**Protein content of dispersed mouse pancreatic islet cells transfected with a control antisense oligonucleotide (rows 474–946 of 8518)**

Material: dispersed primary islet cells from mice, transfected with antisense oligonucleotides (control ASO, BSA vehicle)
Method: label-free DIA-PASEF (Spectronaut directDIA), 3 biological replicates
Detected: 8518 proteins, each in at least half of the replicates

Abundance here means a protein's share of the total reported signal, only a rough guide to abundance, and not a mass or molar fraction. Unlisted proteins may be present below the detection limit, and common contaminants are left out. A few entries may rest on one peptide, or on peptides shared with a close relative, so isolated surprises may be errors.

Zdbf2 (Zinc finger, DBF-type containing 2): 0.048%; Tcp1 (T-complex protein 1 subunit alpha): 0.048%; Farsb (Phenylalanine--tRNA ligase beta subunit): 0.048%; Abat (4-aminobutyrate aminotransferase, mitochondrial): 0.048%; Ybx1 (Y-box-binding protein 1): 0.048%; Qsox1 (Sulfhydryl oxidase 1): 0.048%; Rps8 (Small ribosomal subunit protein eS8): 0.048%; Rnpep (Aminopeptidase B): 0.048%; Cryl1 (Lambda-crystallin homolog): 0.048%; Mogs (Mannosyl-oligosaccharide glucosidase): 0.047%; Tmed2 (Transmembrane emp24 domain-containing protein 2): 0.047%; Ndufa13 (NADH dehydrogenase [ubiquinone] 1 alpha subcomplex subunit 13): 0.047%; Ptbp1 (Polypyrimidine tract-binding protein 1): 0.047%; Usp5 (Ubiquitin carboxyl-terminal hydrolase): 0.047%; Tpm1 (Tropomyosin 1, alpha): 0.047%; Vars1 (Valine--tRNA ligase): 0.047%; Hnrnpa1 (Heterogeneous nuclear ribonucleoprotein A1): 0.047%; Creld2 (Protein disulfide isomerase Creld2): 0.046%; Psmd7 (26S proteasome non-ATPase regulatory subunit 7): 0.046%; Hic2 (Hypermethylated in cancer 2 protein): 0.046%; Eif3g (Eukaryotic translation initiation factor 3 subunit G): 0.046%; Sdhc (Succinate dehydrogenase cytochrome b560 subunit, mitochondrial): 0.046%; Myl6 (Myosin light polypeptide 6): 0.046%.
Lmna (Prelamin-A/C): 0.046%; Cst3 (Cystatin-C): 0.046%; Ampd2 (AMP deaminase 2): 0.046%; Rab6a (Ras-related protein Rab-6A): 0.046%; Qars1 (Glutamine--tRNA ligase): 0.046%; Rnase4 (Ribonuclease 4): 0.046%; Tm9sf2 (Transmembrane 9 superfamily member 2): 0.045%; Ndufs3 (NADH dehydrogenase [ubiquinone] iron-sulfur protein 3, mitochondrial): 0.045%; Igf2r (Cation-independent mannose-6-phosphate receptor): 0.045%; Pdhb (Pyruvate dehydrogenase E1 component subunit beta, mitochondrial): 0.045%; Mthfd1l (Monofunctional C1-tetrahydrofolate synthase, mitochondrial): 0.045%; Spock1 (Sparc/osteonectin, cwcv and kazal-like domains proteoglycan 1): 0.045%; Pdxdc1 (Pyridoxal-dependent decarboxylase domain-containing protein 1): 0.045%; Myl12b (Myosin regulatory light chain 12B): 0.045%; Ap2b1 (AP-2 complex subunit beta): 0.045%; Tars1 (Threonine--tRNA ligase 1, cytoplasmic): 0.045%; Clic1 (Chloride intracellular channel protein 1): 0.045%; Arpc2 (Actin-related protein 2/3 complex subunit 2): 0.045%; Tubb6 (Tubulin beta-6 chain): 0.045%; Tufm (Elongation factor Tu, mitochondrial): 0.045%; Pon3 (Serum paraoxonase/lactonase 3): 0.044%; Srprb (Signal recognition particle receptor subunit beta): 0.044%; Eif3e (Eukaryotic translation initiation factor 3 subunit E): 0.044%.
Spcs1 (Signal peptidase complex subunit 1): 0.044%; Arl6ip5 (PRA1 family protein 3): 0.044%; Cmas (N-acylneuraminate cytidylyltransferase): 0.044%; Adrm1 (Proteasomal ubiquitin receptor ADRM1): 0.044%; Snx1 (Sorting nexin-1): 0.044%; Aldh5a1 (Succinate-semialdehyde dehydrogenase, mitochondrial): 0.044%; Septin9 (Septin-9): 0.043%; Pdcd6ip (Programmed cell death 6-interacting protein): 0.043%; Rab14 (Ras-related protein Rab-14): 0.043%; Mccc2 (Methylcrotonoyl-CoA carboxylase beta chain, mitochondrial): 0.043%; Ctps2 (CTP synthase 2): 0.043%; Calm1/Calm2/Calm3 (Calmodulin-1): 0.043%; Mydgf (Myeloid-derived growth factor): 0.043%; Adprs (ADP-ribosylhydrolase ARH3): 0.043%; Pycr2 (Pyrroline-5-carboxylate reductase 2): 0.043%; Nipsnap2 (Glioblastoma amplified sequence): 0.043%; Ppp2r1a (Serine/threonine-protein phosphatase 2A 65 kDa regulatory subunit A alpha isoform): 0.043%; Slc7a14 (Solute carrier family 7 member 14): 0.042%; Uap1l1 (UDP-N-acetylhexosamine pyrophosphorylase-like protein 1): 0.042%; Pcbd1 (Pterin-4-alpha-carbinolamine dehydratase): 0.042%; Hspa4 (Heat shock 70 kDa protein 4): 0.042%; Glg1 (Golgi apparatus protein 1): 0.042%; Hnrnpul2 (Heterogeneous nuclear ribonucleoprotein U-like protein 2): 0.042%.
Nars1 (Asparagine--tRNA ligase, cytoplasmic): 0.042%; Ssb (Lupus La protein homolog): 0.042%; Tecr (Very-long-chain enoyl-CoA reductase): 0.042%; Atp6v1e1 (V-type proton ATPase subunit E 1): 0.042%; Stat3 (Signal transducer and activator of transcription 3): 0.042%; Creg1 (Protein CREG1): 0.042%; Bcat2 (Branched-chain-amino-acid aminotransferase, mitochondrial): 0.042%; Anxa7 (Annexin A7): 0.042%; Glb1 (Beta-galactosidase): 0.042%; Nomo1 (BOS complex subunit NOMO1): 0.042%; Auh (Methylglutaconyl-CoA hydratase, mitochondrial): 0.042%; Aldh2 (Aldehyde dehydrogenase, mitochondrial): 0.041%; Sec23a (Protein transport protein Sec23A): 0.041%; Hsph1 (Heat shock protein 105 kDa): 0.041%; Qdpr (Dihydropteridine reductase): 0.041%; Tubb5 (Tubulin beta-5 chain): 0.041%; Pdcd4 (Programmed cell death protein 4): 0.041%; Lrpprc (Leucine-rich PPR motif-containing protein, mitochondrial): 0.041%; Ywhab (14-3-3 protein beta/alpha): 0.041%; Pgrmc1 (Membrane-associated progesterone receptor component 1): 0.041%; Myg1 (MYG1 exonuclease): 0.041%; Alcam (CD166 antigen): 0.04%; Eprs1 (Bifunctional glutamate/proline--tRNA ligase): 0.04%.
Xrcc5 (X-ray repair cross-complementing protein 5): 0.04%; Sgpl1 (Sphingosine-1-phosphate lyase 1): 0.04%; Lap3 (Cytosol aminopeptidase): 0.04%; Cbs (Cystathionine beta-synthase): 0.04%; Snrpb/Snrpn (Small nuclear ribonucleoprotein-associated protein B): 0.04%; Api5 (Apoptosis inhibitor 5): 0.04%; Elavl1 (ELAV-like protein 1): 0.04%; Cotl1 (Coactosin-like protein): 0.04%; Psmc5 (26S proteasome regulatory subunit 8): 0.04%; Ogdhl (oxoglutarate dehydrogenase (succinyl-transferring)): 0.04%; Ptbp3 (Polypyrimidine tract-binding protein 3): 0.04%; Cbr1 (Carbonyl reductase [NADPH] 1): 0.04%; Impa1 (Inositol-1-monophosphatase): 0.04%; Rpl21 (Large ribosomal subunit protein eL21): 0.039%; Cpt2 (Carnitine O-palmitoyltransferase 2, mitochondrial): 0.039%; Rps17 (Small ribosomal subunit protein eS17): 0.039%; Sec22b (Vesicle-trafficking protein SEC22b): 0.039%; Sptan1 (Spectrin alpha chain, non-erythrocytic 1): 0.039%; Prkdc (DNA-dependent protein kinase catalytic subunit): 0.039%; mt-Nd3 (NADH-ubiquinone oxidoreductase chain 3): 0.039%; Rpl9 (Large ribosomal subunit protein uL6): 0.039%; Psmb5 (Proteasome subunit beta type-5): 0.039%; Phgdh (D-3-phosphoglycerate dehydrogenase): 0.039%.
Pgrmc2 (Membrane-associated progesterone receptor component 2): 0.039%; Eno3 (Beta-enolase): 0.039%; Ndufb10 (NADH dehydrogenase [ubiquinone] 1 beta subcomplex subunit 10): 0.039%; Yipf5 (Protein YIPF5): 0.039%; Psmb3 (Proteasome subunit beta type-3): 0.039%; Cald1 (Caldesmon 1): 0.039%; Flna (Filamin-A): 0.039%; Acaa1a (3-ketoacyl-CoA thiolase A, peroxisomal): 0.038%; Prkacb (cAMP-dependent protein kinase catalytic subunit beta): 0.038%; Lmnb1 (Lamin-B1): 0.038%; Pacc1 (Proton-activated chloride channel): 0.038%; Immt (MICOS complex subunit Mic60): 0.038%; Kif5b (Kinesin-1 heavy chain): 0.038%; Gorasp2 (Golgi reassembly-stacking protein 2): 0.038%; Ddx1 (ATP-dependent RNA helicase DDX1): 0.038%; Arl8a (ADP-ribosylation factor-like protein 8A): 0.038%; Npepl1 (Probable aminopeptidase NPEPL1): 0.038%; Ahcyl2 (Putative adenosylhomocysteinase 3): 0.038%; Acad12 (Acyl-Coenzyme A dehydrogenase family, member 12): 0.038%; Oxsr1 (Serine/threonine-protein kinase OSR1): 0.038%; Srp68 (Signal recognition particle subunit SRP68): 0.038%; Hnrnpdl (Heterogeneous nuclear ribonucleoprotein D-like): 0.038%; Erap1 (Endoplasmic reticulum aminopeptidase 1): 0.038%.
Bphl (Serine hydrolase BPHL): 0.038%; Ndufb7 (NADH dehydrogenase [ubiquinone] 1 beta subcomplex subunit 7): 0.037%; Hbb-bs (Beta-globin): 0.037%; Samm50 (Sorting and assembly machinery component 50 homolog): 0.037%; Mia3 (MIA SH3 domain ER export factor 3): 0.037%; Stxbp1 (Syntaxin-binding protein 1): 0.037%; Ubr4 (E3 ubiquitin-protein ligase UBR4): 0.037%; Eif3l (Eukaryotic translation initiation factor 3 subunit L): 0.037%; Prdx4 (Peroxiredoxin-4): 0.037%; Hp1bp3 (Heterochromatin protein 1-binding protein 3): 0.037%; Map1b (Microtubule-associated protein 1B): 0.037%; Sfxn1 (Sideroflexin-1): 0.037%; Dync1li1 (Cytoplasmic dynein 1 light intermediate chain 1): 0.037%; Uqcrc1 (Cytochrome b-c1 complex subunit 1, mitochondrial): 0.036%; St13 (Hsc70-interacting protein): 0.036%; Vps29 (Vacuolar protein sorting-associated protein 29): 0.036%; Rpl15 (Large ribosomal subunit protein eL15): 0.036%; Sdf2l1 (Stromal cell-derived factor 2-like protein 1): 0.036%; Atp5pd (ATP synthase peripheral stalk subunit d, mitochondrial): 0.036%; Isoc1 (Isochorismatase domain-containing protein 1): 0.036%; Pepd (Xaa-Pro dipeptidase): 0.036%; Trim28 (Transcription intermediary factor 1-beta): 0.036%; Etf1 (Eukaryotic peptide chain release factor subunit 1): 0.036%.
Pnp (Purine nucleoside phosphorylase): 0.036%; Ndufs8 (NADH dehydrogenase [ubiquinone] iron-sulfur protein 8, mitochondrial): 0.036%; Dhx9 (RNA helicase): 0.036%; Ndufs2 (NADH dehydrogenase [ubiquinone] iron-sulfur protein 2, mitochondrial): 0.036%; Prrc1 (Protein PRRC1): 0.036%; Papss2 (Bifunctional 3'-phosphoadenosine 5'-phosphosulfate synthase 2): 0.036%; Iars2 (Isoleucine--tRNA ligase, mitochondrial): 0.035%; Eng (Endoglin): 0.035%; Mccc1 (Methylcrotonoyl-CoA carboxylase subunit alpha, mitochondrial): 0.035%; Acaa2 (3-ketoacyl-CoA thiolase, mitochondrial): 0.035%; Dcps (m7GpppX diphosphatase): 0.035%; Pfkm (ATP-dependent 6-phosphofructokinase, muscle type): 0.035%; Khdrbs1 (KH domain-containing, RNA-binding, signal transduction-associated protein 1): 0.035%; Prkaa1 (5'-AMP-activated protein kinase catalytic subunit alpha-1): 0.035%; Ube2l3 (Ubiquitin-conjugating enzyme E2 L3): 0.035%; Pgm1 (Phosphoglucomutase-1): 0.035%; Pcca (Propionyl-CoA carboxylase alpha chain, mitochondrial): 0.035%; Tm9sf4 (Transmembrane 9 superfamily member 4): 0.035%; Ufd1 (Ubiquitin recognition factor in ER-associated degradation protein 1): 0.034%; Aldh1l1 (Cytosolic 10-formyltetrahydrofolate dehydrogenase): 0.034%; Osbpl5 (Oxysterol-binding protein): 0.034%; Cisd1 (CDGSH iron-sulfur domain-containing protein 1): 0.034%; Rpl23 (Large ribosomal subunit protein uL14): 0.034%.
Cpd (Carboxypeptidase D): 0.034%; Tmem163 (Transmembrane protein 163): 0.034%; Camk2b (calcium/calmodulin-dependent protein kinase): 0.034%; Ndufa9 (NADH dehydrogenase [ubiquinone] 1 alpha subcomplex subunit 9, mitochondrial): 0.034%; Tln1 (Talin-1): 0.034%; Eif3i (Eukaryotic translation initiation factor 3 subunit I): 0.034%; Vapa (Vesicle-associated membrane protein-associated protein A): 0.034%; Glod4 (Glyoxalase domain-containing protein 4): 0.034%; Rpl23a (Large ribosomal subunit protein uL23): 0.034%; Cog2 (Conserved oligomeric Golgi complex subunit 2): 0.034%; Aldh6a1 (Methylmalonate-semialdehyde/malonate-semialdehyde dehydrogenase [acylating], mitochondrial): 0.034%; Rbm3 (RNA-binding protein 3): 0.034%; Rpl22 (Large ribosomal subunit protein eL22): 0.034%; Nsfl1c (NSFL1 cofactor p47): 0.034%; P10404 (MLV-related proviral Env polyprotein): 0.034%; Txnl1 (Thioredoxin-like protein 1): 0.034%; Sf3b1 (Splicing factor 3B subunit 1): 0.034%; Acads (Short-chain specific acyl-CoA dehydrogenase, mitochondrial): 0.034%; Arf4 (ADP-ribosylation factor 4): 0.033%; Hdhd2 (Haloacid dehalogenase-like hydrolase domain-containing protein 2): 0.033%; Impdh1 (Inosine-5'-monophosphate dehydrogenase 1): 0.033%; Dpp3 (Dipeptidyl peptidase 3): 0.033%; Cct7 (T-complex protein 1 subunit eta): 0.033%.
Tbc1d15 (TBC1 domain family member 15): 0.033%; Idh3g (Isocitrate dehydrogenase [NAD] subunit gamma 1, mitochondrial): 0.033%; Psma2 (Proteasome subunit alpha type-2): 0.033%; Dhrs4 (Dehydrogenase/reductase SDR family member 4): 0.033%; Sf3b3 (Splicing factor 3B subunit 3): 0.033%; Gm49804 (Small ribosomal subunit protein eS10): 0.033%; Ociad2 (OCIA domain-containing protein 2): 0.033%; Rpl31 (Large ribosomal subunit protein eL31): 0.033%; Rpl18a (Large ribosomal subunit protein eL20): 0.033%; Hspa2 (Heat shock-related 70 kDa protein 2): 0.033%; H2-K1 (H-2 class I histocompatibility antigen, K-B alpha chain): 0.033%; Vamp2 (Vesicle-associated membrane protein 2): 0.033%; Gale (UDP-glucose 4-epimerase): 0.033%; Psmc4 (26S proteasome regulatory subunit 6B): 0.033%; Kars1 (Lysine--tRNA ligase): 0.033%; Asns (Asparagine synthetase [glutamine-hydrolyzing]): 0.033%; Eif4g1 (Eukaryotic translation initiation factor 4 gamma 1): 0.033%; Ptprn (Receptor-type tyrosine-protein phosphatase-like N): 0.033%; Eif4e (Eukaryotic translation initiation factor 4E): 0.032%; Scly (Selenocysteine lyase): 0.032%; Pcyox1 (Prenylcysteine oxidase 1): 0.032%; Snrnp70 (U1 small nuclear ribonucleoprotein 70 kDa): 0.032%; Hexa (Beta-hexosaminidase subunit alpha): 0.032%.
Cul3 (Cullin-3): 0.032%; Gsto1 (Glutathione S-transferase omega-1): 0.032%; Acbd3 (Golgi resident protein GCP60): 0.032%; Atp6v0d1 (V-type proton ATPase subunit d 1): 0.032%; Acadvl (Very long-chain specific acyl-CoA dehydrogenase, mitochondrial): 0.032%; Aldh4a1 (Delta-1-pyrroline-5-carboxylate dehydrogenase, mitochondrial): 0.032%; Plxnb2 (Plexin-B2): 0.032%; Gcn1 (Stalled ribosome sensor GCN1): 0.032%; Slc2a2 (Solute carrier family 2, facilitated glucose transporter member 2): 0.032%; Prxl2a (Peroxiredoxin-like 2A): 0.032%; Ccdc47 (PAT complex subunit CCDC47): 0.032%; Rab3gap2 (RAB3 GTPase activating protein subunit 2): 0.032%; Rab27a (Ras-related protein Rab-27A): 0.032%; Fkbp4 (Peptidyl-prolyl cis-trans isomerase FKBP4): 0.031%; Hsd17b8 ((3R)-3-hydroxyacyl-CoA dehydrogenase): 0.031%; H1-0 (Histone H1.0): 0.031%; Stt3b (Dolichyl-diphosphooligosaccharide--protein glycosyltransferase subunit STT3B): 0.031%; Atp6v1h (V-type proton ATPase subunit H): 0.031%; Sdr39u1 (Epimerase family protein SDR39U1): 0.031%; Coasy (Bifunctional coenzyme A synthase): 0.031%; Cdc42 (Cell division control protein 42 homolog): 0.031%; Rps27l (Small ribosomal subunit protein eS27-like): 0.031%; Scarb2 (Lysosome membrane protein 2): 0.031%.
Arfgap3 (ADP-ribosylation factor GTPase-activating protein 3): 0.031%; Psmc1 (26S proteasome regulatory subunit 4): 0.031%; Prep (Prolyl endopeptidase): 0.031%; Septin2 (Septin-2): 0.031%; Vat1l (Synaptic vesicle membrane protein VAT-1 homolog-like): 0.031%; Gcat (2-amino-3-ketobutyrate coenzyme A ligase, mitochondrial): 0.031%; Serbp1 (SERPINE1 mRNA-binding protein 1): 0.031%; Aak1 (AP2-associated protein kinase 1): 0.031%; Il1r1 (Interleukin-1 receptor type 1): 0.031%; Prpf8 (Pre-mRNA-processing-splicing factor 8): 0.031%; Prpf19 (Pre-mRNA-processing factor 19): 0.031%; Cda (Cytidine deaminase): 0.03%; Sh3pxd2a (SH3 and PX domain-containing protein 2A): 0.03%; Akr7a2 (Aflatoxin B1 aldehyde reductase member 2): 0.03%; Rpl8 (Large ribosomal subunit protein uL2): 0.03%; Hmgn2 (Non-histone chromosomal protein HMG-17): 0.03%; Ak1 (Adenylate kinase isoenzyme 1): 0.03%; Fus (RNA-binding protein FUS): 0.03%; Scrn1 (Secernin-1): 0.03%; Psmd12 (26S proteasome non-ATPase regulatory subunit 12): 0.03%; Sec61a1 (Protein transport protein Sec61 subunit alpha isoform 1): 0.03%; Rps24 (Small ribosomal subunit protein eS24): 0.03%; Glo1 (Lactoylglutathione lyase): 0.03%.
Rpl35 (Large ribosomal subunit protein uL29): 0.03%; Gnaq (Guanine nucleotide-binding protein G(q) subunit alpha): 0.03%; Gbf1 (Golgi-specific brefeldin A-resistance guanine nucleotide exchange factor 1): 0.03%; Lrch1 (Leucine-rich repeat and calponin homology domain-containing protein 1): 0.03%; Pdia5 (Protein disulfide-isomerase A5): 0.03%; Anxa2 (Annexin A2): 0.03%; Esyt1 (Extended synaptotagmin-1): 0.029%; Tpm2 (Tropomyosin 2, beta): 0.029%; Eppk1 (Epiplakin): 0.029%; Chchd3 (MICOS complex subunit Mic19): 0.029%; Ilf3 (Interleukin enhancer binding factor 3): 0.029%; Gpx1 (Glutathione peroxidase 1): 0.029%; Snrpa1 (U2 small nuclear ribonucleoprotein A'): 0.029%; Galnt2 (Polypeptide N-acetylgalactosaminyltransferase 2): 0.029%; Gmds (GDP-mannose 4,6 dehydratase): 0.029%; Ppp2ca (Serine/threonine-protein phosphatase 2A catalytic subunit alpha isoform): 0.029%; Matr3 (Matrin-3): 0.029%; Ruvbl1 (RuvB-like 1): 0.029%; Uqcrfs1 (Cytochrome b-c1 complex subunit Rieske, mitochondrial): 0.029%; Scamp1 (Secretory carrier-associated membrane protein 1): 0.029%; Psmd2 (26S proteasome non-ATPase regulatory subunit 2): 0.029%; Mttp (Microsomal triglyceride transfer protein large subunit): 0.029%; Stard10 (START domain-containing protein 10): 0.029%.
Anpep (Aminopeptidase N): 0.029%; Map2k2 (Dual specificity mitogen-activated protein kinase kinase 2): 0.029%; Ctnna1 (Catenin alpha-1): 0.029%; Cdh1 (Cadherin-1): 0.029%; Rab5c (Ras-related protein Rab-5C): 0.029%; Letm1 (Mitochondrial proton/calcium exchanger protein): 0.029%; Cd63 (CD63 antigen): 0.029%; Ptprn2 (Receptor-type tyrosine-protein phosphatase N2): 0.029%; G3bp1 (Ras GTPase-activating protein-binding protein 1): 0.029%; Npm1 (Nucleophosmin): 0.029%; Ndufa8 (NADH dehydrogenase [ubiquinone] 1 alpha subcomplex subunit 8): 0.029%; Ptpn6 (Tyrosine-protein phosphatase non-receptor type 6): 0.029%; Purb (Transcriptional regulator protein Pur-beta): 0.029%; Lmnb2 (Lamin-B2): 0.029%; Hspa13 (Heat shock 70 kDa protein 13): 0.028%; Tmem33 (Transmembrane protein 33): 0.028%; Psma1 (Proteasome subunit alpha type-1): 0.028%; Ddx17 (Probable ATP-dependent RNA helicase DDX17): 0.028%; Apeh (Acylamino-acid-releasing enzyme): 0.028%; Pdia2 (Protein disulfide-isomerase A2): 0.028%; Myef2 (Myelin expression factor 2): 0.028%; Rps12 (Small ribosomal subunit protein eS12): 0.028%; Ppm1b (Protein phosphatase 1B): 0.028%.
Psme2 (Proteasome activator complex subunit 2): 0.028%; H2ac20/Hist2h2aa1 (Histone H2A type 2-C): 0.028%; Ap2a2 (AP-2 complex subunit alpha-2): 0.028%; Stat1 (Signal transducer and activator of transcription): 0.028%; Capn1 (Calpain-1 catalytic subunit): 0.028%; Sv2a (Synaptic vesicle glycoprotein 2A): 0.028%; Elp1 (Elongator complex protein 1): 0.028%; Nceh1 (Neutral cholesterol ester hydrolase 1): 0.028%; Upf1 (Regulator of nonsense transcripts 1): 0.028%; Rpl27 (Large ribosomal subunit protein eL27): 0.028%; Aldh7a1 (Alpha-aminoadipic semialdehyde dehydrogenase): 0.027%; Ruvbl2 (RuvB-like 2): 0.027%; Fau (Ubiquitin-like FUBI-ribosomal protein eS30 fusion protein): 0.027%; Abhd14b (Putative protein-lysine deacylase ABHD14B): 0.027%; Mapk1 (Mitogen-activated protein kinase 1): 0.027%; Atp5if1 (ATPase inhibitor, mitochondrial): 0.027%; Vps13a (Intermembrane lipid transfer protein VPS13A): 0.027%; Man2a1 (Alpha-mannosidase 2): 0.027%; Tnpo1 (Transportin-1): 0.027%; Hsd17b12 (Very-long-chain 3-oxoacyl-CoA reductase): 0.027%; Entpd3 (Ectonucleoside triphosphate diphosphohydrolase 3): 0.027%; Pck1 (Phosphoenolpyruvate carboxykinase, cytosolic [GTP]): 0.027%, seen in 2 of 3; Atp5f1d (ATP synthase F(1) complex subunit delta, mitochondrial): 0.027%.
Aco1 (Cytoplasmic aconitate hydratase): 0.027%; Rab5a (Ras-related protein Rab-5A): 0.027%; Hsd17b11 (Estradiol 17-beta-dehydrogenase 11): 0.027%; Rph3al (Rab effector Noc2): 0.027%; Rps15 (Small ribosomal subunit protein uS19): 0.027%; Gapdhrt (Glyceraldehyde-3-phosphate dehydrogenase): 0.027%, seen in 2 of 3; Otub1 (Ubiquitin thioesterase OTUB1): 0.027%; Sec23ip (SEC23-interacting protein): 0.027%; Phyhip (Phytanoyl-CoA hydroxylase-interacting protein): 0.026%; Idh3b (Isocitrate dehydrogenase): 0.026%; Kif13b (Kinesin family member 13B): 0.026%; Nrdc (Nardilysin): 0.026%; Rpia (Ribose-5-phosphate isomerase): 0.026%; Dazap1 (DAZ-associated protein 1): 0.026%; Psmb6 (Proteasome subunit beta type-6): 0.026%; Tmem43 (Transmembrane protein 43): 0.026%; Ranbp1 (Ran-specific GTPase-activating protein): 0.026%; Sec11a (Signal peptidase complex catalytic subunit SEC11A): 0.026%; Lars1 (Leucine--tRNA ligase, cytoplasmic): 0.026%; Dlst (Dihydrolipoyllysine-residue succinyltransferase component of 2-oxoglutarate dehydrogenase complex, mitochondrial): 0.026%; Atp2c1 (Calcium-transporting ATPase type 2C member 1): 0.026%; Afg3l2 (Mitochondrial inner membrane m-AAA protease component AFG3L2): 0.026%; Tmx2 (Thioredoxin-related transmembrane protein 2): 0.026%.
Myo6 (Unconventional myosin-VI): 0.026%; Arfgef3 (Brefeldin A-inhibited guanine nucleotide-exchange protein 3): 0.026%; Puf60 (Poly(U)-binding-splicing factor PUF60): 0.026%; Rpl24 (Large ribosomal subunit protein eL24): 0.026%; Mmut (Methylmalonyl-CoA mutase, mitochondrial): 0.026%; Ldha (L-lactate dehydrogenase A chain): 0.026%; Ndufb3 (NADH dehydrogenase [ubiquinone] 1 beta subcomplex subunit 3): 0.026%; Uprt (Uracil phosphoribosyltransferase homolog): 0.026%; Myh14 (Myosin-14): 0.026%; Rab3gap1 (Rab3 GTPase-activating protein catalytic subunit): 0.026%; Gsdma (Gasdermin-A): 0.026%; Rpl36 (Large ribosomal subunit protein eL36): 0.026%; Capn2 (Calpain-2 catalytic subunit): 0.026%; Adk (Adenosine kinase): 0.025%; Vwa8 (von Willebrand factor A domain-containing protein 8): 0.025%; Rpl32 (Large ribosomal subunit protein eL32): 0.025%; Slc38a10 (Solute carrier family 38 member 10): 0.025%; Mtmr9 (Myotubularin-related protein 9): 0.025%; Clu (Clusterin): 0.025%; Cdk5rap3 (CDK5 regulatory subunit-associated protein 3): 0.025%; Ssr3 (Translocon-associated protein subunit gamma): 0.025%; Apoo (MICOS complex subunit Mic26): 0.025%; Rpl13 (Large ribosomal subunit protein eL13): 0.025%.
Atp5mg (ATP synthase F(0) complex subunit g, mitochondrial): 0.025%; Ctsl (Procathepsin L): 0.025%; Rab37 (Ras-related protein Rab-37): 0.025%; Irgm1 (Immunity-related GTPase family M protein 1): 0.025%; Acadsb (Short/branched chain specific acyl-CoA dehydrogenase, mitochondrial): 0.025%; Uba5 (Ubiquitin-like modifier-activating enzyme 5): 0.025%; Gnb1 (Guanine nucleotide-binding protein G(I)/G(S)/G(T) subunit beta-1): 0.025%; Sec61b (Protein transport protein Sec61 subunit beta): 0.025%; Ddb1 (DNA damage-binding protein 1): 0.025%; Gusb (Beta-glucuronidase): 0.025%; Ppil4 (Peptidyl-prolyl cis-trans isomerase-like 4): 0.025%; Vps13c (Intermembrane lipid transfer protein VPS13C): 0.025%; Mpc2 (Mitochondrial pyruvate carrier 2): 0.025%; Ndufa11 (NADH dehydrogenase [ubiquinone] 1 alpha subcomplex subunit 11): 0.025%; Pdap1 (28 kDa heat- and acid-stable phosphoprotein): 0.025%; Ufl1 (E3 UFM1-protein ligase 1): 0.025%; Cops2 (COP9 signalosome complex subunit 2): 0.025%; Scpep1 (Retinoid-inducible serine carboxypeptidase): 0.025%; Lasp1 (LIM and SH3 domain protein 1): 0.025%; Cdc5l (Cell division cycle 5-like protein): 0.025%; Spp2 (Secreted phosphoprotein 24): 0.025%; Tmx3 (Protein disulfide-isomerase TMX3): 0.025%; Snrpf (Small nuclear ribonucleoprotein F): 0.024%.
Ppt1 (Palmitoyl-protein thioesterase 1): 0.024%; Dhx32 (Putative pre-mRNA-splicing factor ATP-dependent RNA helicase DHX32): 0.024%; Rps23 (Small ribosomal subunit protein uS12): 0.024%; Dad1 (Dolichyl-diphosphooligosaccharide--protein glycosyltransferase subunit DAD1): 0.024%; Chmp4b (Charged multivesicular body protein 4b): 0.024%; Ppp1ca (Serine/threonine-protein phosphatase PP1-alpha catalytic subunit): 0.024%; Tmem63a (Mechanosensitive cation channel TMEM63A): 0.024%; Srsf9 (Serine/arginine-rich splicing factor 9): 0.024%; Bdh1 (D-beta-hydroxybutyrate dehydrogenase, mitochondrial): 0.024%; Nucb1 (Nucleobindin-1): 0.024%; Tfrc (Transferrin receptor protein 1): 0.024%; Krtcap2 (Dolichyl-diphosphooligosaccharide--protein glycosyltransferase subunit KCP2): 0.024%; Rpl17 (Large ribosomal subunit protein uL22): 0.024%; Dnajb11 (DnaJ homolog subfamily B member 11): 0.024%; Snrpe (Small nuclear ribonucleoprotein E): 0.024%; Itpa (Inosine triphosphate pyrophosphatase): 0.024%; Ctsa (Lysosomal protective protein): 0.024%; Ppp2r1b (Serine/threonine-protein phosphatase 2A 65 kDa regulatory subunit A beta isoform): 0.024%; Ctnnbl1 (Beta-catenin-like protein 1): 0.024%; Mars1 (Methionine--tRNA ligase, cytoplasmic): 0.024%; Set (Protein SET): 0.024%; Maoa (Amine oxidase [flavin-containing] A): 0.024%; Mphosph10 (U3 small nucleolar ribonucleoprotein protein MPP10): 0.024%.
Cnn3 (Calponin-3): 0.024%; Opa1 (Dynamin-like GTPase OPA1, mitochondrial): 0.024%; Actr1b (Beta-centractin): 0.024%; Rab3d (Ras-related protein Rab-3D): 0.024%; Guk1 (Guanylate kinase): 0.024%; As3mt (Arsenite methyltransferase): 0.024%; Trap1 (Heat shock protein 75 kDa, mitochondrial): 0.024%; Nme3 (Nucleoside diphosphate kinase 3): 0.024%; Tceal3 (Transcription elongation factor A protein-like 3): 0.024%; Etfdh (Electron transfer flavoprotein-ubiquinone oxidoreductase, mitochondrial): 0.024%; Srp54 (Signal recognition particle subunit SRP54): 0.024%; Hibch (3-hydroxyisobutyryl-CoA hydrolase, mitochondrial): 0.024%; Ctbp1 (C-terminal-binding protein 1): 0.024%; Stk39 (STE20/SPS1-related proline-alanine-rich protein kinase): 0.023%; Suox (Sulfite oxidase, mitochondrial): 0.023%; Ubfd1 (Ubiquitin domain-containing protein UBFD1): 0.023%; Capza2 (F-actin-capping protein subunit alpha-2): 0.023%; Pmm2 (Phosphomannomutase 2): 0.023%; Vbp1 (Prefoldin subunit 3): 0.023%; Kctd12 (BTB/POZ domain-containing protein KCTD12): 0.023%; Eif6 (Eukaryotic translation initiation factor 6): 0.023%; Arl1 (ADP-ribosylation factor-like protein 1): 0.023%; Ipo4 (Importin-4): 0.023%.
Lrpap1 (Alpha-2-macroglobulin receptor-associated protein): 0.023%; Arpc1a (Actin-related protein 2/3 complex subunit 1A): 0.023%; Ssbp1 (Single-stranded DNA-binding protein): 0.023%; Sptbn1 (Spectrin beta chain, non-erythrocytic 1): 0.023%; Endod1 (Endonuclease domain-containing 1 protein): 0.023%; Srsf3 (Serine/arginine-rich splicing factor 3): 0.023%; Rtn3 (Reticulon-3): 0.023%; Tkfc (Triokinase/FMN cyclase): 0.023%; Ddx21 (Nucleolar RNA helicase 2): 0.023%; Elapor1 (Endosome-lysosome associated apoptosis and autophagy regulator 1): 0.023%; Pfkl (ATP-dependent 6-phosphofructokinase, liver type): 0.023%; Psmc2 (26S proteasome regulatory subunit 7): 0.023%; Pfkfb2 (6-phosphofructo-2-kinase/fructose-2,6-bisphosphatase 2): 0.023%.